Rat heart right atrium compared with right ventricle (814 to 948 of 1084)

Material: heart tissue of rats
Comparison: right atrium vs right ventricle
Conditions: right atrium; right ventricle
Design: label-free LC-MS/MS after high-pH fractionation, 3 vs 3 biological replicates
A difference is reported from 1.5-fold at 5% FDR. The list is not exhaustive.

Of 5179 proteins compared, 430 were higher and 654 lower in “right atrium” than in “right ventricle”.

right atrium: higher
Rrbp1, ribosome binding protein 1 [ENSRNOP00000052465] [1.5×, 3/3 agree, q=0.01]
Pdia6, protein disulfide isomerase family A, member 6 [ENSRNOP00000064632] [1.5×, 3/3 agree, q=0.01]
Vim, vimentin [ENSRNOP00000024430] [1.5×, 3/3 agree, q=0.03]
Cul3, cullin 3 [ENSRNOP00000021528] [1.5×, 3/3 agree, q=0.02]
Tomm34, translocase of outer mitochondrial membrane 34 [ENSRNOP00000049550] [1.5×, 3/3 agree, q=0.03]
Scamp1, secretory carrier membrane protein 1 [ENSRNOP00000014602] [1.5×, 3/3 agree, q=0.04]
Uaca, uveal autoantigen with coiled-coil domains and ankyrin repeats [ENSRNOP00000017233] [1.5×, 3/3 agree, q=0.04]
Manf, mesencephalic astrocyte-derived neurotrophic factor [ENSRNOP00000019107] [1.5×, 3/3 agree, q=0.02]
Sarnp, SAP domain-containing ribonucleoprotein [Q498U4] [1.5×, 3/3 agree, q=0.03]
Hrg, histidine-rich glycoprotein [ENSRNOP00000049290] [1.5×, 3/3 agree, q=0.02]
C4b, complement component 4B (Chido blood group) [ENSRNOP00000037902] [1.5×, 3/3 agree, q=0.02]

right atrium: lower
Mrpl45, mitochondrial ribosomal protein L45 [ENSRNOP00000014752] [2×, 3/3 agree, q=0.008]
Ppa2, pyrophosphatase (inorganic) 2 [ENSRNOP00000016195] [2×, 3/3 agree, q=0.002]
RGD1311756, similar to hypothetical protein FLJ20950 [ENSRNOP00000005903] [2×, 3/3 agree, q=0.005]
Ttc19, Tetratricopeptide repeat protein 19, mitochondrial [D4A6D7] [2×, 3/3 agree, q=0.03]
Kpna2, karyopherin alpha 2 [ENSRNOP00000020795] [2×, 3/3 agree, q=0.009]
Pnkd, paroxysmal nonkinesigenic dyskinesia [ENSRNOP00000049462] [2×, 3/3 agree, q=0.01]
Uqcrh, ubiquinol-cytochrome c reductase hinge protein [ENSRNOP00000016751] [2×, 3/3 agree, q=0.01]
Hsd17b8, hydroxysteroid (17-beta) dehydrogenase 8 [ENSRNOP00000000542] [2×, 3/3 agree, q=0.02]
Cpt1b, Carnitine O-palmitoyltransferase 1, muscle isoform [Q63704] [2×, 3/3 agree, q=0.004]
Ndufa11, NADH dehydrogenase (ubiquinone) 1 alpha subcomplex 11 [ENSRNOP00000064246] [2×, 3/3 agree, q=0.009]
Dlat, Dihydrolipoyllysine-residue acetyltransferase component of pyruvate dehydrogenase complex, mitochondrial [P08461] [2×, 3/3 agree, q=0.007]
Mrpl12, mitochondrial ribosomal protein L12 [ENSRNOP00000051848] [2×, 3/3 agree, q=0.009]
Mrpl47, mitochondrial ribosomal protein L47 [ENSRNOP00000015863] [2×, 3/3 agree, q=0.006]
Ldhb, L-lactate dehydrogenase B chain [P42123] [2×, 3/3 agree, q=0.0009]
Gstk1, Glutathione S-transferase kappa 1 [P24473] [2×, 3/3 agree, q=0.01]
Taco1, Translational activator of cytochrome c oxidase 1 [B2RYT9] [2×, 3/3 agree, q=0.02]
Dbi, diazepam binding inhibitor (GABA receptor modulator, acyl-CoA binding protein) [ENSRNOP00000066874] [2×, 3/3 agree, q=0.04]
Dip2c, DIP2 disco-interacting protein 2 homolog C (Drosophila) [ENSRNOP00000020634] [2×, 3/3 agree, q=0.008]
Atp5f1a, ATP synthase F(1) complex subunit alpha, mitochondrial [P15999] [2×, 3/3 agree, q=0.001]
Prodh1, proline dehydrogenase (oxidase) 1 [ENSRNOP00000002576] [2×, 3/3 agree, q=0.008]
Mrps30, mitochondrial ribosomal protein S30 [ENSRNOP00000016190] [2×, 3/3 agree, q=0.006]
Maip1, m-AAA protease-interacting protein 1, mitochondrial [Q6AY04] [2×, 3/3 agree, q=0.01]
Ociad1, OCIA domain containing 1 [ENSRNOP00000002996] [1.9×, 3/3 agree, q=0.006]
LOC502894, hypothetical protein LOC502894 [ENSRNOP00000047922] [1.9×, 3/3 agree, q=0.01]
Cavin4, Caveolae-associated protein 4 [B1PRL5] [1.9×, 3/3 agree, q=0.004]
Acss1, acyl-CoA synthetase short-chain family member 1 [ENSRNOP00000009627] [1.9×, 3/3 agree, q=0.005]
Dcn, Decorin [Q01129] [1.9×, 3/3 agree, q=0.007]
Otud4, OTU deubiquitinase 4 [ENSRNOP00000024924] [1.9×, 3/3 agree, q=0.02]
Atp5d, ATP synthase, H+ transporting, mitochondrial F1 complex, delta subunit [ENSRNOP00000020670] [1.9×, 3/3 agree, q=0.03]
Mrps21, mitochondrial ribosomal protein S21 [ENSRNOP00000038594] [1.9×, 3/3 agree, q=0.02]
Nlrx1, NLR family member X1 [ENSRNOP00000011620] [1.9×, 3/3 agree, q=0.02]
Timm8b, Mitochondrial import inner membrane translocase subunit Tim8 B [P62078] [1.9×, 3/3 agree, q=0.007]
Grtp1, growth hormone regulated TBC protein 1 [ENSRNOP00000054552] [1.9×, 3/3 agree, q=0.007]
Idh2, isocitrate dehydrogenase 2 (NADP+), mitochondrial [ENSRNOP00000019059] [1.9×, 3/3 agree, q=0.003]
Gimap8, GTPase IMAP family member 8 [Q4KLG2] [1.9×, 3/3 agree, q=0.02]
Ppfibp1, PTPRF interacting protein, binding protein 1 (liprin beta 1) [ENSRNOP00000039655] [1.9×, 3/3 agree, q=0.02]
Mrpl17, Large ribosomal subunit protein bL17m [Q6PDW6] [1.9×, 3/3 agree, q=0.02]
Slirp, SRA stem-loop interacting RNA binding protein [ENSRNOP00000016479] [1.9×, 3/3 agree, q=0.03]
Fhod3, formin homology 2 domain containing 3 [ENSRNOP00000044723] [1.9×, 3/3 agree, q=0.02]
Ndufc2, NADH dehydrogenase (ubiquinone) 1, subcomplex unknown, 2 [ENSRNOP00000016509] [1.9×, 3/3 agree, q=0.03]
Pacsin2, protein kinase C and casein kinase substrate in neurons 2 [ENSRNOP00000060074] [1.9×, 3/3 agree, q=0.03]
Aifm1, Apoptosis-inducing factor 1, mitochondrial [Q9JM53] [1.9×, 3/3 agree, q=0.004]
Susd2, sushi domain containing 2 [ENSRNOP00000062972] [1.9×, 3/3 agree, q=0.03]
Mcur1, mitochondrial calcium uniporter regulator 1 [ENSRNOP00000024206] [1.9×, 3/3 agree, q=0.04]
Ephx2, epoxide hydrolase 2, cytoplasmic [ENSRNOP00000023385] [1.9×, 3/3 agree, q=0.004]
Slc25a3, solute carrier family 25 (mitochondrial carrier, phosphate carrier), member 3 [ENSRNOP00000011494] [1.9×, 3/3 agree, q=0.007]
Timm22, Mitochondrial import inner membrane translocase subunit Tim22 [Q9JKW1] [1.9×, 3/3 agree, q=0.02]
Pdhx, pyruvate dehydrogenase complex, component X [ENSRNOP00000009552] [1.9×, 3/3 agree, q=0.002]
Plpp7, Inactive phospholipid phosphatase 7 [Q5FVJ3] [1.9×, 3/3 agree, q=0.05]
Psme1, proteasome (prosome, macropain) activator subunit 1 [ENSRNOP00000025887] [1.9×, 3/3 agree, q=0.006]
Atad3a, ATPase family AAA domain-containing protein 3A [Q3KRE0] [1.9×, 3/3 agree, q=0.004]
LOC683897, similar to Protein C6orf203 [ENSRNOP00000065494] [1.9×, 3/3 agree, q=0.03]
Me1, malic enzyme 1, NADP(+)-dependent, cytosolic [ENSRNOP00000013244] [1.9×, 3/3 agree, q=0.004]
Mrpl1, mitochondrial ribosomal protein L1 [ENSRNOP00000002834] [1.9×, 3/3 agree, q=0.01]
Ndufaf4, NADH dehydrogenase (ubiquinone) complex I, assembly factor 4 [ENSRNOP00000010072] [1.9×, 3/3 agree, q=0.002]
Lims2, LIM and senescent cell antigen like domains 2 [ENSRNOP00000057770] [1.9×, 3/3 agree, q=0.04]
Pcca, propionyl CoA carboxylase, alpha polypeptide [ENSRNOP00000054238] [1.9×, 3/3 agree, q=0.003]
Cox17, COX17 cytochrome c oxidase copper chaperone [ENSRNOP00000056297] [1.9×, 3/3 agree, q=0.006]
Tatdn1, TatD DNase domain containing 1 [ENSRNOP00000065137] [1.9×, 3/3 agree, q=0.02]
Armt1, Damage-control phosphatase ARMT1 [Q6AYT5] [1.9×, 3/3 agree, q=0.01]
Acat1, Acetyl-CoA acetyltransferase, mitochondrial [P17764] [1.9×, 3/3 agree, q=0.001]
Them4, Acyl-coenzyme A thioesterase THEM4 [Q566R0] [1.9×, 3/3 agree, q=0.02]
Mut, methylmalonyl CoA mutase [ENSRNOP00000064363] [1.9×, 3/3 agree, q=0.005]
Pnpt1, polyribonucleotide nucleotidyltransferase 1 [ENSRNOP00000004919] [1.9×, 3/3 agree, q=0.02]
Ptpn3, protein tyrosine phosphatase, non-receptor type 3 [ENSRNOP00000056382] [1.9×, 3/3 agree, q=0.03]
Hsd17b4, hydroxysteroid (17-beta) dehydrogenase 4 [ENSRNOP00000021646] [1.9×, 3/3 agree, q=0.02]
Mrpl22, mitochondrial ribosomal protein L22 [ENSRNOP00000029336] [1.9×, 3/3 agree, q=0.03]
Clpx, ATP-dependent clpX-like chaperone, mitochondrial [Q5U2U0] [1.9×, 3/3 agree, q=0.005]
Pdha1l1, pyruvate dehydrogenase (lipoamide) alpha 1-like 1 [ENSRNOP00000019797] [1.9×, 3/3 agree, q=0.001]
Fn3k, fructosamine 3 kinase [ENSRNOP00000051798] [1.9×, 3/3 agree, q=0.05]
Psmg1, proteasome (prosome, macropain) assembly chaperone 1 [ENSRNOP00000002242] [1.9×, 3/3 agree, q=0.03]
Agtpbp1, ATP/GTP binding protein 1 [ENSRNOP00000025382] [1.9×, 3/3 agree, q=0.05]
Atp23, XRCC6 binding protein 1 [ENSRNOP00000064274] [1.9×, 3/3 agree, q=0.05]
MGC94207, similar to RIKEN cDNA C030006K11 [ENSRNOP00000021775] [1.9×, 3/3 agree, q=0.008]
Uqcrc2, Cytochrome b-c1 complex subunit 2, mitochondrial [P32551] [1.9×, 3/3 agree, q=0.03]
Ppa1, pyrophosphatase (inorganic) 1 [ENSRNOP00000000674] [1.9×, 3/3 agree, q=0.007]
mrpl11, mitochondrial ribosomal protein L11 [ENSRNOP00000027091] [1.8×, 3/3 agree, q=0.009]
Grsf1, G-rich RNA sequence binding factor 1 [ENSRNOP00000004551] [1.8×, 3/3 agree, q=0.03]
Mrpl44, mitochondrial ribosomal protein L44 [ENSRNOP00000020420] [1.8×, 3/3 agree, q=0.01]
Mapt, microtubule-associated protein tau [ENSRNOP00000006856] [1.8×, 3/3 agree, q=0.002]
Cars2, cysteinyl-tRNA synthetase 2, mitochondrial [ENSRNOP00000019993] [1.8×, 3/3 agree, q=0.005]
Uqcrfs1, Cytochrome b-c1 complex subunit Rieske, mitochondrial [P20788] [1.8×, 3/3 agree, q=0.05]
Mpp7, MAGUK p55 subfamily member 7 [Q5U2Y3] [1.8×, 3/3 agree, q=0.009]
Uqcrq, ubiquinol-cytochrome c reductase, complex III subunit VII [ENSRNOP00000065074] [1.8×, 3/3 agree, q=0.03]
Pyroxd2, pyridine nucleotide-disulphide oxidoreductase domain 2 [ENSRNOP00000021257] [1.8×, 3/3 agree, q=0.003]
Pam16, presequence translocase-associated motor 16 homolog (S. cerevisiae) [ENSRNOP00000006314] [1.8×, 3/3 agree, q=0.03]
Immt, inner membrane protein, mitochondrial [ENSRNOP00000051091] [1.8×, 3/3 agree, q=0.05]
Ugp2, UDP-glucose pyrophosphorylase 2 [ENSRNOP00000063786] [1.8×, 3/3 agree, q=0.006]
Auh, Methylglutaconyl-CoA hydratase, mitochondrial [F1LU71] [1.8×, 3/3 agree, q=0.005]
Mrpl3, mitochondrial ribosomal protein L3 [ENSRNOP00000017280] [1.8×, 3/3 agree, q=0.03]
Alkbh3, Alpha-ketoglutarate-dependent dioxygenase alkB homolog 3 [Q5XIC8] [1.8×, 3/3 agree, q=0.03]
Mcee, methylmalonyl CoA epimerase [ENSRNOP00000021884] [1.8×, 3/3 agree, q=0.008]
Slc12a7, solute carrier family 12 (potassium/chloride transporter), member 7 [ENSRNOP00000022635] [1.8×, 3/3 agree, q=0.02]
Hmbs, hydroxymethylbilane synthase [ENSRNOP00000014128] [1.8×, 3/3 agree, q=0.007]
Timm50, similar to translocase of inner mitochondrial membrane 50 homolog [ENSRNOP00000053926] [1.8×, 3/3 agree, q=0.02]
Clpb, ClpB caseinolytic peptidase B homolog (E. coli) [ENSRNOP00000026665] [1.8×, 3/3 agree, q=0.005]
ENSRNOG00000045555, reactive oxygen species modulator 1 [ENSRNOP00000064235] [1.8×, 3/3 agree, q=0.01]
Trnt1, CCA tRNA nucleotidyltransferase 1, mitochondrial-like [ENSRNOP00000008527] [1.8×, 3/3 agree, q=0.008]
Tnik, TRAF2 and NCK interacting kinase [ENSRNOP00000016799] [1.8×, 3/3 agree, q=0.02]
Hspbp1, Hsp70-binding protein 1 [Q6IMX7] [1.8×, 3/3 agree, q=0.02]
Fh, Fumarate hydratase, mitochondrial [P14408] [1.8×, 3/3 agree, q=0.002]
Pdp2, [Pyruvate dehydrogenase [acetyl-transferring]]-phosphatase 2, mitochondrial [O88484] [1.8×, 3/3 agree, q=0.02]
Abhd11, abhydrolase domain containing 11 [ENSRNOP00000025560] [1.8×, 3/3 agree, q=0.02]
Pdp1, pyruvate dehyrogenase phosphatase catalytic subunit 1 [ENSRNOP00000062054] [1.8×, 3/3 agree, q=0.002]
Tars2, threonyl-tRNA synthetase 2, mitochondrial (putative) [ENSRNOP00000044548] [1.8×, 3/3 agree, q=0.006]
Lias, Lipoyl synthase, mitochondrial [Q5XIH4] [1.8×, 3/3 agree, q=0.02]
Ttn, titin [ENSRNOP00000034905] [1.8×, 3/3 agree, q=0.006]
Gatb, PET112-like (yeast) [ENSRNOP00000064303] [1.8×, 3/3 agree, q=0.05]
Txnrd2, Thioredoxin reductase 2, mitochondrial [Q9Z0J5] [1.8×, 3/3 agree, q=0.002]
Idh3B, isocitrate dehydrogenase 3 (NAD+) beta [ENSRNOP00000009681] [1.8×, 3/3 agree, q=0.002]
Prkar1a, protein kinase, cAMP-dependent, regulatory, type I, alpha [ENSRNOP00000067771] [1.8×, 3/3 agree, q=0.003]
Gtpbp3, 5-taurinomethyluridine-[tRNA] synthase subunit GTPB3, mitochondrial [Q5PQQ1] [1.8×, 3/3 agree, q=0.01]
Erc1, ELKS/RAB6-interacting/CAST family member 1 [ENSRNOP00000012397] [1.8×, 3/3 agree, q=0.01]
Bckdk, branched chain ketoacid dehydrogenase kinase [ENSRNOP00000026466] [1.8×, 3/3 agree, q=0.04]
Sgca, sarcoglycan, alpha (dystrophin-associated glycoprotein) [ENSRNOP00000005381] [1.8×, 3/3 agree, q=0.003]
Ppm1k, Protein phosphatase Mn(2+)-dependent 1K [A6K136] [1.8×, 3/3 agree, q=0.02]
Mmab, methylmalonic aciduria (cobalamin deficiency) cblB type [ENSRNOP00000067717] [1.8×, 3/3 agree, q=0.02]
Clybl, Citramalyl-CoA lyase, mitochondrial [Q5I0K3] [1.8×, 3/3 agree, q=0.04]
Cox6b1, similar to cytochrome c oxidase, subunit VIb polypeptide 1 [ENSRNOP00000048723] [1.8×, 3/3 agree, q=0.006]
Bcl2l13, BCL2-like 13 (apoptosis facilitator) [ENSRNOP00000016561] [1.8×, 3/3 agree, q=0.02]
Nsun4, NOP2/Sun domain family, member 4 [ENSRNOP00000016714] [1.8×, 3/3 agree, q=0.04]
Ptcd3, Pentatricopeptide repeat domain 3 [ENSRNOP00000012622] [1.8×, 3/3 agree, q=0.01]
Chchd3, coiled-coil-helix-coiled-coil-helix domain containing 3 [ENSRNOP00000018001] [1.8×, 3/3 agree, q=0.04]
Trak1, trafficking protein, kinesin binding 1 [ENSRNOP00000026106] [1.8×, 3/3 agree, q=0.04]